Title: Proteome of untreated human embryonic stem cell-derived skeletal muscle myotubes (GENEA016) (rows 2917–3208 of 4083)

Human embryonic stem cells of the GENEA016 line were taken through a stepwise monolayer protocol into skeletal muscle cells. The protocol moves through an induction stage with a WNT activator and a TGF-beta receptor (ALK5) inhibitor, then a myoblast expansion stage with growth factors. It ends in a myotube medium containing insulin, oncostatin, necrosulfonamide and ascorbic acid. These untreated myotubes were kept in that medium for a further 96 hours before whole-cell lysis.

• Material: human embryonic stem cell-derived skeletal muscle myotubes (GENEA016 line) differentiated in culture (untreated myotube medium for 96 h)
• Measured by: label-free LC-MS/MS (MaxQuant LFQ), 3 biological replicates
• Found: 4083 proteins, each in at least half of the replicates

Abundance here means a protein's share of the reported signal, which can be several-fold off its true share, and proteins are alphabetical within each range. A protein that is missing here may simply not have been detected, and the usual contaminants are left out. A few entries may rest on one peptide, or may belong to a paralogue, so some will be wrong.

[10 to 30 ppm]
• ABCA1/ABCA7, Phospholipid-transporting ATPase ABCA1 [O95477]
• ACBD3, Golgi resident protein GCP60 [Q9H3P7]
• ACTN3, Alpha-actinin-3 [Q08043]
• ACY1, Aminoacylase-1 [Q03154]
• ADGRG1, Adhesion G-protein coupled receptor G1 [Q9Y653]
• AGPAT5, 1-acyl-sn-glycerol-3-phosphate acyltransferase epsilon [Q9NUQ2]
• AKAP13, A-kinase anchor protein 13 [Q12802]
• ALDH3B1/ALDH3B2, Aldehyde dehydrogenase family 3 member B1 [P43353]
• ALG2, Alpha-1,3/1,6-mannosyltransferase ALG2 [Q9H553]
• ALPK3, Alpha-protein kinase 3 [Q96L96]
• ANKRD52, Serine/threonine-protein phosphatase 6 regulatory ankyrin repeat subunit C [Q8NB46]
• ANO6, Anoctamin-6 [Q4KMQ2]
• ANTXR1, Anthrax toxin receptor 1 [Q9H6X2]
• AP3M2, AP-3 complex subunit mu-2 [P53677]
• AP5Z1, AP-5 complex subunit zeta-1 [O43299]
• ARFGAP3, ADP-ribosylation factor GTPase-activating protein 3 [Q9NP61]
• ARFIP2, Arfaptin-2 [P53365]
• ARHGEF5, Rho guanine nucleotide exchange factor 5 [Q12774]
• ATL1, Atlastin-1 [Q8WXF7]
• ATP1B1, Sodium/potassium-transporting ATPase subunit beta-1 [P05026]
• ATP6V0D1, V-type proton ATPase subunit d 1 [P61421]
• ATRN, Attractin [O75882]
• BCAM, Basal cell adhesion molecule [P50895]
• BCAP29, B-cell receptor-associated protein 29 [Q9UHQ4]
• BCAS3, BCAS3 microtubule associated cell migration factor [Q9H6U6]
• BIN3, Bridging integrator 3 [Q9NQY0]
• BOD1/BOD1L2, Biorientation of chromosomes in cell division protein 1 [Q96IK1]
• BOP1, Ribosome biogenesis protein BOP1 [Q14137]
• BRAT1, Integrator complex assembly factor BRAT1 [Q6PJG6]
• BTAF1, TATA-binding protein-associated factor 172 [O14981]
• BTF3L4, Transcription factor BTF3 homolog 4 [Q96K17]
• BUD31, Protein BUD31 homolog [P41223]
• C1orf198, Uncharacterized protein C1orf198 [Q9H425]
• C1orf50, Uncharacterized protein C1orf50 [Q9BV19]
• C3, Complement C3 [P01024]
• CACNB1/CACNB3/CACNB4, Voltage-dependent L-type calcium channel subunit beta-1 [Q02641]
• CALCOCO1, Calcium-binding and coiled-coil domain-containing protein 1 [Q9P1Z2]
• CARD10, Caspase recruitment domain-containing protein 10 [Q9BWT7]
• CASP1, Caspase-1 [P29466]
• CCDC25, Coiled-coil domain-containing protein 25 [Q86WR0]
• CCDC6, Coiled-coil domain-containing protein 6 [Q16204]
• CCDC88A, Girdin [Q3V6T2]
• CCNK, Cyclin-K [O75909]
• CCZ1/CCZ1B, Vacuolar fusion protein CCZ1 homolog [P86791]
• CD276, CD276 antigen [Q5ZPR3]
• CD36, Platelet glycoprotein 4 [P16671]
• CDC123, Translation initiation factor eIF2 assembly protein [O75794]
• CDC42EP1, Cdc42 effector protein 1 [Q00587]
• CDCP1, CUB domain-containing protein 1 [Q9H5V8]
• CDK9, Cyclin-dependent kinase 9 [P50750]
• CEBPZOS, Protein CEBPZOS [A8MTT3]
• CHMP7, Charged multivesicular body protein 7 [Q8WUX9]
• CHP1, Calcineurin B homologous protein 1 [Q99653]
• CHPF, Chondroitin sulfate synthase 2 [Q8IZ52]
• CHPF2, Chondroitin sulfate glucuronyltransferase [Q9P2E5]
• CHRNA1, Acetylcholine receptor subunit alpha [P02708]
• CIAPIN1, Anamorsin [Q6FI81]
• CKMT2, Creatine kinase S-type, mitochondrial [P17540]
• CLINT1, Clathrin interactor 1 [Q14677]
• COG4, Conserved oligomeric Golgi complex subunit 4 [Q9H9E3]
• COIL, Coilin [P38432]
• COPE, Coatomer subunit epsilon [O14579]
• COQ6, Ubiquinone biosynthesis monooxygenase COQ6, mitochondrial [Q9Y2Z9]
• CSTF2, Cleavage stimulation factor subunit 2 [P33240]
• CTR9, RNA polymerase-associated protein CTR9 homolog [Q6PD62]
• CXCL12, Stromal cell-derived factor 1 [P48061]
• DAG1, Dystroglycan 1 [Q14118]
• DDHD2, Triacylglycerol hydrolase DDHD2 [O94830]
• DDRGK1, DDRGK domain-containing protein 1 [Q96HY6]
• DENND10/DENND10P1, DENN domain-containing protein 10 [Q8TCE6]
• DHODH, Dihydroorotate dehydrogenase (quinone), mitochondrial [Q02127]
• DHX37, Probable ATP-dependent RNA helicase DHX37 [Q8IY37]
• DHX38, Pre-mRNA-splicing factor ATP-dependent RNA helicase PRP16 [Q92620]
• DNAJC16, DnaJ homolog subfamily C member 16 [Q9Y2G8]
• DPH5, Diphthine methyl ester synthase [Q9H2P9]
• DPY30, Protein dpy-30 homolog [Q9C005]
• ECD, Protein ecdysoneless homolog [O95905]
• EHD4, EH domain-containing protein 4 [Q9H223]
• EIF2D, Eukaryotic translation initiation factor 2D [P41214]
• EMC3, ER membrane protein complex subunit 3 [Q9P0I2]
• EML2, Echinoderm microtubule-associated protein-like 2 [O95834]
• EPB41, Protein 4.1 [P11171]
• ERBIN, Erbin [Q96RT1]
• ERGIC2, Endoplasmic reticulum-Golgi intermediate compartment protein 2 [Q96RQ1]
• ERLIN1, Erlin-1 [O75477]
• EXOC8, Exocyst complex component 8 [Q8IYI6]
• EXOSC7, Exosome complex component RRP42 [Q15024]
• FADS3, Fatty acid desaturase 3 [Q9Y5Q0]
• FAF1, FAS-associated factor 1 [Q9UNN5]
• FAHD2A/FAHD2B, Oxaloacetate tautomerase FAHD2A, mitochondrial [Q96GK7]
• FAM114A2, Protein FAM114A2 [Q9NRY5]
• FAM210B, Protein FAM210B, mitochondrial [Q96KR6]
• FBXO22, F-box only protein 22 [Q8NEZ5]
• FIP1L1, Pre-mRNA 3'-end-processing factor FIP1 [Q6UN15]
• FIS1, Mitochondrial fission 1 protein [Q9Y3D6]
• FITM1, Fat storage-inducing transmembrane protein 1 [A5D6W6]
• FNDC3A, Fibronectin type-III domain-containing protein 3A [Q9Y2H6]
• FYTTD1, UAP56-interacting factor [Q96QD9]
• GATD1, Glutamine amidotransferase-like class 1 domain-containing protein 1 [Q8NB37]
• GBP2, Guanylate-binding protein 2 [P32456]
• GGA1, ADP-ribosylation factor-binding protein GGA1 [Q9UJY5]
• GGPS1, Geranylgeranyl pyrophosphate synthase [O95749]
• GGT7, Glutathione hydrolase 7 [Q9UJ14]
• GID8, Glucose-induced degradation protein 8 homolog [Q9NWU2]
• GLMN, Glomulin [Q92990]
• GLRX2, Glutaredoxin-2, mitochondrial [Q9NS18]
• GLYR1, Cytokine-like nuclear factor N-PAC [Q49A26]
• GMPR2, GMP reductase 2 [Q9P2T1]
• GNE, Bifunctional UDP-N-acetylglucosamine 2-epimerase/N-acetylmannosamine kinase [Q9Y223]
• GTPBP6, Putative GTP-binding protein 6 [O43824]
• HECTD4, Probable E3 ubiquitin-protein ligase HECTD4 [Q9Y4D8]
• HERC2/HERC2P3, E3 ubiquitin-protein ligase HERC2 [O95714]
• HLTF, Helicase-like transcription factor [Q14527]
• HMGB2, High mobility group protein B2 [P26583]
• HNRNPH2, Heterogeneous nuclear ribonucleoprotein H2 [P55795]
• HPF1, Histone PARylation factor 1 [Q9NWY4]
• HS1BP3, HCLS1-binding protein 3 [Q53T59]
• HSD17B8, (3R)-3-hydroxyacyl-CoA dehydrogenase [Q92506]
• HTATIP2, Protein HTATIP2 [Q9BUP3]
• HTRA3, Serine protease HTRA3 [P83110]
• IFFO2, Intermediate filament family orphan 2 [Q5TF58]
• IFITM1/IFITM2/IFITM3, Interferon-induced transmembrane protein 1 [P13164]
• IL1RAP, Interleukin-1 receptor accessory protein [Q9NPH3]
• IL6ST, Interleukin-6 receptor subunit beta [P40189]
• INTS10, Integrator complex subunit 10 [Q9NVR2]
• INTS14, Integrator complex subunit 14 [Q96SY0]
• INTS6/INTS6L, Integrator complex subunit 6 [Q9UL03]
• IWS1, Protein IWS1 homolog [Q96ST2]
• JMJD6, Bifunctional arginine demethylase and lysyl-hydroxylase JMJD6 [Q6NYC1]
• KANK1, KN motif and ankyrin repeat domain-containing protein 1 [Q14678]
• KRR1, KRR1 small subunit processome component homolog [Q13601]
• KSR1, Kinase suppressor of Ras 1 [Q8IVT5]
• LANCL2, LanC-like protein 2 [Q9NS86]
• LEO1, RNA polymerase-associated protein LEO1 [Q8WVC0]
• LIMD1, LIM domain-containing protein 1 [Q9UGP4]
• LIN7C/LIN7A, Protein lin-7 homolog C [Q9NUP9]
• LONP2, Lon protease homolog 2, peroxisomal [Q86WA8]
• LPGAT1, Acyl-CoA:lysophosphatidylglycerol acyltransferase 1 [Q92604]
• LRIG1, Leucine-rich repeats and immunoglobulin-like domains protein 1 [Q96JA1]
• LRRN1, Leucine-rich repeat neuronal protein 1 [Q6UXK5]
• LSM7, U6 snRNA-associated Sm-like protein LSm7 [Q9UK45]
• MAGED4, Melanoma-associated antigen D4 [Q96JG8]
• MAN2C1, Alpha-mannosidase 2C1 [Q9NTJ4]
• MAP2K4, Dual specificity mitogen-activated protein kinase kinase 4 [P45985]
• MAP3K4, Mitogen-activated protein kinase kinase kinase 4 [Q9Y6R4]
• MAP4K5, Mitogen-activated protein kinase kinase kinase kinase 5 [Q9Y4K4]
• MAP7D3, MAP7 domain-containing protein 3 [Q8IWC1]
• MAPK3, Mitogen-activated protein kinase 3 [P27361]
• MARCHF5, E3 ubiquitin-protein ligase MARCHF5 [Q9NX47]
• MBLAC2, Acyl-coenzyme A thioesterase MBLAC2 [Q68D91]
• MEAK7, MTOR-associated protein MEAK7 [Q6P9B6]
• MED14, Mediator of RNA polymerase II transcription subunit 14 [O60244]
• MED15, Mediator of RNA polymerase II transcription subunit 15 [Q96RN5]
• METTL1, tRNA (guanine-N(7)-)-methyltransferase [Q9UBP6]
• MLPH, Melanophilin [Q9BV36]
• MMAA, Methylmalonic aciduria type A protein, mitochondrial [Q8IVH4]
• MPC2, Mitochondrial pyruvate carrier 2 [O95563]
• MRPL3, Large ribosomal subunit protein uL3m [P09001]
• MRRF, Ribosome-recycling factor, mitochondrial [Q96E11]
• MSI2, RNA-binding protein Musashi homolog 2 [Q96DH6]
• MTG1, Mitochondrial ribosome-associated GTPase 1 [Q9BT17]
• MTMR1, Phosphatidylinositol-3-phosphate phosphatase MTMR1 [Q13613]
• MYL3, Myosin light chain 3 [P08590]
• NAPG, Gamma-soluble NSF attachment protein [Q99747]
• NDUFAF4, NADH dehydrogenase [ubiquinone] 1 alpha subcomplex assembly factor 4 [Q9P032]
• NELFCD, Negative elongation factor C/D [Q8IXH7]
• NIFK, MKI67 FHA domain-interacting nucleolar phosphoprotein [Q9BYG3]
• NMT2, Glycylpeptide N-tetradecanoyltransferase 2 [O60551]
• NOP9, Nucleolar protein 9 [Q86U38]
• NR2F2, COUP transcription factor 2 [P24468]
• NT5C3B, 7-methylguanosine phosphate-specific 5'-nucleotidase [Q969T7]
• NTAN1, Protein N-terminal asparagine amidohydrolase [Q96AB6]
• NUBP1/ADGB, Cytosolic Fe-S cluster assembly factor NUBP1 [P53384]
• NUDT1, Oxidized purine nucleoside triphosphate hydrolase [P36639]
• NUP210, Nuclear pore membrane glycoprotein 210 [Q8TEM1]
• OAS3, 2'-5'-oligoadenylate synthase 3 [Q9Y6K5]
• OGFR, Opioid growth factor receptor [Q9NZT2]
• OSBPL1A, Oxysterol-binding protein-related protein 1 [Q9BXW6]
• OSMR, Oncostatin-M-specific receptor subunit beta [Q99650]
• OXSM, 3-oxoacyl-[acyl-carrier-protein] synthase, mitochondrial [Q9NWU1]
• PAAF1, Proteasomal ATPase-associated factor 1 [Q9BRP4]
• PALS2, Protein PALS2 [Q9NZW5]
• PANK1, Pantothenate kinase 1 [Q8TE04]
• PAPOLA/PAPOLB/PAPOLG, Poly(A) polymerase alpha [P51003]
• PBLD, Phenazine biosynthesis-like domain-containing protein [P30039]
• PCYT1B, Choline-phosphate cytidylyltransferase B [Q9Y5K3]
• PGAM5, Serine/threonine-protein phosphatase PGAM5, mitochondrial [Q96HS1]
• PGGT1B, Geranylgeranyl transferase type-1 subunit beta [P53609]
• PHYH, Phytanoyl-CoA dioxygenase, peroxisomal [O14832]
• PIP4K2C, Phosphatidylinositol 5-phosphate 4-kinase type-2 gamma [Q8TBX8]
• PKN2, Serine/threonine-protein kinase N2 [Q16513]
• PLAU, Urokinase-type plasminogen activator [P00749]
• PNO1, RNA-binding protein PNO1 [Q9NRX1]
• PNPLA8, Calcium-independent phospholipase A2-gamma [Q9NP80]
• POLD1, DNA polymerase delta catalytic subunit [P28340]
• POP4, Ribonuclease P protein subunit p29 [O95707]
• PPAN, Suppressor of SWI4 1 homolog [Q9NQ55]
• PPP1R10, Serine/threonine-protein phosphatase 1 regulatory subunit 10 [Q96QC0]
• PPT2, Lysosomal thioesterase PPT2 [Q9UMR5]
• PRCC, Proline-rich protein PRCC [Q92733]
• PRORP, Mitochondrial ribonuclease P catalytic subunit [O15091]
• PRPF40A, Pre-mRNA-processing factor 40 homolog A [O75400]
• PXMP4, Peroxisomal membrane protein 4 [Q9Y6I8]
• PYGM, Glycogen phosphorylase, muscle form [P11217]
• QRICH1, Transcriptional regulator QRICH1 [Q2TAL8]
• RABGGTB, Geranylgeranyl transferase type-2 subunit beta [P53611]
• RBM19, Probable RNA-binding protein 19 [Q9Y4C8]
• RHOT2, Mitochondrial Rho GTPase 2 [Q8IXI1]
• RIMOC1, RAB7A-interacting MON1-CCZ1 complex subunit 1 [A6NDU8]
• RIN1, Ras and Rab interactor 1 [Q13671]
• RIPOR1, Rho family-interacting cell polarization regulator 1 [Q6ZS17]
• RPL7L1, Ribosomal protein uL30-like [Q6DKI1]
• RPP30, Ribonuclease P protein subunit p30 [P78346]
• RRAD, GTP-binding protein RAD [P55042]
• RRP7A, Ribosomal RNA-processing protein 7 homolog A [Q9Y3A4]
• RSC1A1, Regulatory solute carrier protein family 1 member 1 [Q92681]
• RUFY2, RUN and FYVE domain-containing protein 2 [Q8WXA3]
• SAE1, SUMO-activating enzyme subunit 1 [Q9UBE0]
• SAMD4B, Protein Smaug homolog 2 [Q5PRF9]
• SART1, U4/U6.U5 tri-snRNP-associated protein 1 [O43290]
• SDF2, Stromal cell-derived factor 2 [Q99470]
• SEH1L, Nucleoporin SEH1 [Q96EE3]
• SELENOI, Ethanolaminephosphotransferase 1 [Q9C0D9]
• SF3B4, Splicing factor 3B subunit 4 [Q15427]
• SHC1, SHC-transforming protein 1 [P29353]
• SHKBP1/KCTD3, SH3KBP1-binding protein 1 [Q8TBC3]
• SLC25A17, Peroxisomal membrane protein PMP34 [O43808]
• SLC43A3, Equilibrative nucleobase transporter 1 [Q8NBI5]
• SLC44A1, Choline transporter-like protein 1 [Q8WWI5]
• SLFN5, Schlafen family member 5 [Q08AF3]
• SLTM, SAFB-like transcription modulator [Q9NWH9]
• SMAD3/SMAD9, Mothers against decapentaplegic homolog 3 [P84022]
• SMAD4, Mothers against decapentaplegic homolog 4 [Q13485]
• SORBS3, Vinexin [O60504]
• SPR, Sepiapterin reductase [P35270]
• SRSF1, Serine/arginine-rich splicing factor 1 [Q07955]
• STIM1, Stromal interaction molecule 1 [Q13586]
• STRIP2, Striatin-interacting protein 2 [Q9ULQ0]
• STX12, Syntaxin-12 [Q86Y82]
• TAF1L, Transcription initiation factor TFIID subunit 1-like [Q8IZX4]
• TAOK2/TAOK1, Serine/threonine-protein kinase TAO2 [Q9UL54]
• TAP1, Antigen peptide transporter 1 [Q03518]
• TBC1D2, TBC1 domain family member 2A [Q9BYX2]
• TBC1D23, TBC1 domain family member 23 [Q9NUY8]
• TBCC, Tubulin-specific chaperone C [Q15814]
• TEX264, Testis-expressed protein 264 [Q9Y6I9]
• TFB1M, Dimethyladenosine transferase 1, mitochondrial [Q8WVM0]
• THBS2, Thrombospondin-2 [P35442]
• THOC6, THO complex subunit 6 [Q86W42]
• TIMMDC1, Complex I assembly factor TIMMDC1, mitochondrial [Q9NPL8]
• TMEM109, Voltage-gated monoatomic cation channel TMEM109 [Q9BVC6]
• TNFAIP2, Tumor necrosis factor alpha-induced protein 2 [Q03169]
• TNFAIP8, Tumor necrosis factor alpha-induced protein 8 [O95379]
• TNIK, TRAF2 and NCK-interacting protein kinase [Q9UKE5]
• TOM1L2, TOM1-like protein 2 [Q6ZVM7]
• TPRKB, EKC/KEOPS complex subunit TPRKB [Q9Y3C4]
• TRAPPC6B, Trafficking protein particle complex subunit 6B [Q86SZ2]
• TRIM26, Tripartite motif-containing protein 26 [Q12899]
• TRIM47, E3 ubiquitin-protein ligase TRIM47 [Q96LD4]
• TRMT10C, tRNA methyltransferase 10 homolog C [Q7L0Y3]
• TRNT1, CCA tRNA nucleotidyltransferase 1, mitochondrial [Q96Q11]
• TSEN34, tRNA-splicing endonuclease subunit Sen34 [Q9BSV6]
• TTC13, Tetratricopeptide repeat protein 13 [Q8NBP0]
• TTC38, Tetratricopeptide repeat protein 38 [Q5R3I4]
• TTYH3, Protein tweety homolog 3 [Q9C0H2]
• TYMP, Thymidine phosphorylase [P19971]
• UBA3, NEDD8-activating enzyme E1 catalytic subunit [Q8TBC4]
• UBL4A, Ubiquitin-like protein 4A [P11441]
• UFC1, Ubiquitin-fold modifier-conjugating enzyme 1 [Q9Y3C8]
• UFSP2, Ufm1-specific protease 2 [Q9NUQ7]
• UGCG, Ceramide glucosyltransferase [Q16739]
• USP13, Ubiquitin carboxyl-terminal hydrolase 13 [Q92995]
• USP22/USP27X, Ubiquitin carboxyl-terminal hydrolase 22 [Q9UPT9]
• USP39, Ubiquitin carboxyl-terminal hydrolase 39 [Q53GS9]
• USP8, Ubiquitin carboxyl-terminal hydrolase 8 [P40818]
• UTP15, U3 small nucleolar RNA-associated protein 15 homolog [Q8TED0]
• UTP18, U3 small nucleolar RNA-associated protein 18 homolog [Q9Y5J1]
• VIPAS39, Spermatogenesis-defective protein 39 homolog [Q9H9C1]
• VPS50, Syndetin [Q96JG6]
• VWA8, von Willebrand factor A domain-containing protein 8 [A3KMH1]
• WASHC2A, WASH complex subunit 2A [Q641Q2]
• WDFY3, WD repeat and FYVE domain-containing protein 3 [Q8IZQ1]
• WDR33, pre-mRNA 3' end processing protein WDR33 [Q9C0J8]
• WDR48, WD repeat-containing protein 48 [Q8TAF3]
• WDR70, WD repeat-containing protein 70 [Q9NW82]
• WFS1, Wolframin [O76024]
• XIAP, E3 ubiquitin-protein ligase XIAP [P98170]
• YAP1, Transcriptional coactivator YAP1 [P46937]
• YWHAB, 14-3-3 protein beta/alpha [P31946]
• YWHAQ, 14-3-3 protein theta [P27348]
• ZFYVE1, Zinc finger FYVE domain-containing protein 1 [Q9HBF4]
• ZZEF1, Zinc finger ZZ-type and EF-hand domain-containing protein 1 [O43149]